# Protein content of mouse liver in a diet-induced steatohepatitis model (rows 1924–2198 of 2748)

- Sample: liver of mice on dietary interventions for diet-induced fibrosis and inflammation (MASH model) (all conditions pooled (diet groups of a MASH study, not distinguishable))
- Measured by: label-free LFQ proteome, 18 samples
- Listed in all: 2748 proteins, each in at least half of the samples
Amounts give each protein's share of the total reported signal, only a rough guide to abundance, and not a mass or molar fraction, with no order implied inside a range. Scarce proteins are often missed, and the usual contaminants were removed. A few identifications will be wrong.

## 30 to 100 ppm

| symbol | accession |
| --- | --- |
| Abcc3 | B2RX12 |
| Abhd6 | Q8R2Y0 |
| Abi1 | Q8CBW3 |
| Acot7 | Q91V12 |
| Acox3 | Q9EPL9 |
| Afmid | Q8K4H1 |
| Akap1 | O08715 |
| Akr1b8 | P45377 |
| Ambp | Q07456 |
| Ap2a1 | P17426 |
| Ap3b1 | Q9Z1T1 |
| Ap3d1 | O54774 |
| Apoa5 | Q8C7G5 |
| Arhgap1 | Q5FWK3 |
| Arhgef7 | Q9ES28 |
| Arpc1a | Q9R0Q6 |
| Arrb1 | Q8BWG8 |
| Atad1 | Q9D5T0 |
| Atg7 | Q9D906 |
| Atp5if1 | O35143 |
| Atp6v1c1 | Q9Z1G3 |
| Atxn10 | P28658 |
| Bag5 | Q8CI32 |
| Banf1 | O54962 |
| Bgn | P28653 |
| Bola1 | Q9D8S9 |
| Bola3 | Q8CEI1 |
| Bst2 | Q8R2Q8 |
| Bub3 | Q9WVA3 |
| C8a | Q8K182 |
| Ca8 | P28651 |
| Capg | P24452 |
| Capn1 | O35350 |
| Casp6 | O08738 |
| Cavin1 | O54724 |
| Cbr3 | Q8K354 |
| Cbx1 | P83917 |
| Ccdc25 | Q78PG9 |
| Cfi | Q61129 |
| Cgn | P59242 |
| Cgnl1 | Q6AW69 |
| Cmah | Q61419 |
| Colgalt1 | Q8K297 |
| Cops7a | Q9CZ04 |
| Coq6 | Q8R1S0 |
| Coro1c | Q9WUM4 |
| Coro7 | Q9D2V7 |
| Cpne1 | Q8C166 |
| Crkl | P47941 |
| Ctnnbl1 | Q9CWL8 |
| Cttn | Q60598 |
| Cul2 | Q9D4H8 |
| Cul4b | A2A432 |
| Cxadr | P97792 |
| Cyfip1 | Q7TMB8 |
| Cygb | Q9CX80 |
| Cyp3a25 | O09158 |
| Cyp4b1 | Q64462 |
| Cyp51a1 | Q8K0C4 |
| Dap3 | Q9ER88 |
| Dctn1 | O08788 |
| Dctn3 | Q9Z0Y1 |
| Ddx17 | Q501J6 |
| Ddx39a | Q8VDW0 |
| Ddx46 | Q569Z5 |
| Dek | Q7TNV0 |
| Denr | Q9CQJ6 |
| Deptor | Q570Y9 |
| Des | P31001 |
| Dhrs7b | Q99J47 |
| Dlg1 | Q811D0 |
| Dnajb12 | Q9QYI4 |
| Dnajb4 | Q9D832 |
| Dnajc11 | Q5U458 |
| Dpm1 | O70152 |
| Dpp7 | Q9ET22 |
| Dtx3l | Q3UIR3 |
| Ece1 | Q4PZA2 |
| Ecpas | Q6PDI5 |
| Eif2b2 | Q99LD9 |
| Eif2s3y | Q9Z0N2 |
| Eif4g2 | Q62448 |
| Emc2 | Q9CRD2 |
| Emc3 | Q99KI3 |
| Emc8 | O70378 |
| Enoph1 | Q8BGB7 |
| Ergic1 | Q9DC16 |
| Ero1b | Q8R2E9 |
| Fabp7 | P51880 |
| Fam234a | Q8C0Z1 |
| Farp1 | F8VPU2 |
| Fbxo6 | Q9QZN4 |
| Fcgr2/Fcgr3 | P08101 |
| Fermt3 | Q8K1B8 |
| Fkbp15 | Q6P9Q6 |
| Fkbp5 | Q64378 |
| Flad1 | Q8R123 |
| Flii | Q9JJ28 |
| Flot1 | O08917 |
| Flot2 | Q60634 |
| Fxn | O35943 |
| Gbp3 | Q61107 |
| Gbp9 | Q8BTS3 |
| Gch1 | Q05915 |
| Gcn1 | E9PVA8 |
| Gfpt1 | P47856 |
| Ggct | Q9D7X8 |
| Gjb1 | P28230 |
| Glg1 | Q61543 |
| Gnas | P63094 |
| Golgb1 | E9PVZ8 |
| Golim4 | Q8BXA1 |
| Gps1 | Q99LD4 |
| Grb2 | Q60631 |
| Guk1 | Q64520 |
| Gvin1 | Q80SU7 |
| H1-5 | P43276 |
| Hgs | Q99LI8 |
| Hnrnpdl | Q9Z130 |
| Hnrnpll | Q921F4 |
| Hpcal1 | P62748 |
| Hpgd | Q8VCC1 |
| Hspa4l | P48722 |
| Hspb8 | Q9JK92 |
| Iba57 | Q8CAK1 |
| Icam1 | P13597 |
| Idnk | Q8R0J8 |
| Ifit3 | Q64345 |
| Ifitm3 | Q9CQW9 |
| Igbp1 | Q61249 |
| Igf2r | Q07113 |
| Ilf2 | Q9CXY6 |
| Ilk | O55222 |
| Inhca | Q9DBD0 |
| Ist1 | Q9CX00 |
| Itga1 | Q3V3R4 |
| Itih1 | Q61702 |
| Kif13b | E9Q4K7 |
| Lancl1 | O89112 |
| Lima1 | Q9ERG0 |
| Lims1 | Q99JW4 |
| Lsm2 | O35900 |
| Luc7l3 | Q5SUF2 |
| Lyn | P25911 |
| Lyz2/Lyz1 | P08905 |
| M6pr | P24668 |
| Magt1 | Q9CQY5 |
| Maip1 | Q8BHE8 |
| Maoa | Q64133 |
| Mien1 | Q9CQ86 |
| Mospd2 | Q9CWP6 |
| Mpp1 | P70290 |
| Mrpl27 | Q99N92 |
| Mrpl3 | Q99N95 |
| Mrpl37 | Q921S7 |
| Mrpl40 | Q9Z2Q5 |
| Mrps10 | Q80ZK0 |
| Mrps27 | Q8BK72 |
| Mrps35 | Q8BJZ4 |
| Myg1 | Q9JK81 |
| Mylk | Q6PDN3 |
| Myo18a | Q9JMH9 |
| Nae1 | Q8VBW6 |
| Nme3 | Q9WV85 |
| Nrdc | Q8BHG1 |
| Nucks1 | Q80XU3 |
| Nudt2 | P56380 |
| Nudt5 | Q9JKX6 |
| Numa1 | E9Q7G0 |
| Pafah2 | Q8VDG7 |
| Pak2 | Q8CIN4 |
| Pcyt1a | P49586 |
| Pdk2 | Q9JK42 |
| Pdxdc1 | Q99K01 |
| Pea15 | Q62048 |
| Pex3 | Q9QXY9 |
| Pfdn2 | O70591 |
| Pfdn5 | Q9WU28 |
| Pfdn6 | Q03958 |
| Pgrmc2 | Q80UU9 |
| Phkb | Q7TSH2 |
| Pik3c3 | Q6PF93 |
| Pir | Q9D711 |
| Plbd1 | Q8VCI0 |
| Plcg1 | Q62077 |
| Plxnb2 | B2RXS4 |
| Ppox | P51175 |
| Prkab1 | Q9R078 |
| Prkag1 | O54950 |
| Prmt1 | Q9JIF0 |
| Prorsd1 | Q9D820 |
| Prps2 | Q9CS42 |
| Prpsap2 | Q8R574 |
| Psme3 | P61290 |
| Ptbp3 | Q8BHD7 |
| Ptcd3 | Q14C51 |
| Ptgs1 | P22437 |
| Pts | Q9R1Z7 |
| Purb | O35295 |
| Rab32 | Q9CZE3 |
| Rab9a | Q9R0M6 |
| Rabggta | Q9JHK4 |
| Ralb | Q9JIW9 |
| Raly | Q64012 |
| Ranbp2 | Q9ERU9 |
| Rbbp7 | Q60973 |
| Rbm14 | Q8C2Q3 |
| Rhog | P84096 |
| Rnf213 | E9Q555 |
| Rpe | Q8VEE0 |
| Rpl22l1 | Q9D7S7 |
| Rras | P10833 |
| Ruvbl1 | P60122 |
| Ruvbl2 | Q9WTM5 |
| S100a8 | P27005 |
| Sco1 | Q5SUC9 |
| Sdsl | Q8R238 |
| Sec11a | Q9R0P6 |
| Sel1l | Q9Z2G6 |
| Selenof | Q9ERR7 |
| Serpina3n | Q91WP6 |
| Serpinb1a | Q9D154 |
| Serpinh1 | P19324 |
| Sf3a1 | Q8K4Z5 |
| Sf3a3 | Q9D554 |
| Sf3b1 | Q99NB9 |
| Shtn1 | Q8K2Q9 |
| Slc25a21 | Q8BZ09 |
| Slc35a3 | E9Q3V2 |
| Slc4a4 | O88343 |
| Slco2b1 | Q8BXB6 |
| Slmap | Q3URD3 |
| Snrnp200 | Q6P4T2 |
| Snrnp70 | Q62376 |
| Sorbs2 | Q3UTJ2 |
| Sos2 | Q02384 |
| Spag9 | Q58A65 |
| Spryd4 | Q91WK1 |
| Srrt | Q99MR6 |
| Srsf10 | Q9R0U0 |
| Sts | P50427 |
| Stx5 | Q8K1E0 |
| Syap1 | Q9D5V6 |
| Synj2bp | Q9D6K5 |
| Tagln | P37804 |
| Tbl2 | Q9R099 |
| Tbrg4 | Q91YM4 |
| Thrap3 | Q569Z6 |
| Tinagl1 | Q99JR5 |
| Tm9sf4 | Q8BH24 |
| Tmem120a | Q8C1E7 |
| Tmem30a | Q8VEK0 |
| Tmem43 | Q9DBS1 |
| Tmpo | Q61033 |
| Tomm40 | Q9QYA2 |
| Tpm2 | Q6PJ18 |
| Trabd | Q99JY4 |
| Trmt112 | Q9DCG9 |
| Uba3 | Q8C878 |
| Uba5 | Q8VE47 |
| Uba6 | Q8C7R4 |
| Uba7 | Q9DBK7 |
| Ube2g1 | P62254 |
| Ube2m | P61082 |
| Ubxn4 | Q8VCH8 |
| Ufd1 | P70362 |
| Usp10 | P52479 |
| Usp4 | P35123 |
| Vps26b | Q8C0E2 |
| Vps4b | P46467 |
| Washc5 | Q8C2E7 |
| Xpnpep3 | B7ZMP1 |
| Yars2 | Q8BYL4 |
| Zbtb8os | Q505B7 |
| Zc3hav1 | Q3UPF5 |